Title: Glycine max Signal peptidase complex subunit 2 (GLYMA_02G254500)

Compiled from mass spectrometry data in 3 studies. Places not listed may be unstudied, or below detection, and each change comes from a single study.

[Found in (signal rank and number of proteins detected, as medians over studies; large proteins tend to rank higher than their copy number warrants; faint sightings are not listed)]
- leaf [#2500 of 7200 (1 study)]
- alternative protein food [#2100 of 4300 (1 study)]
- radicle [#2100 of 3100 (1 study)]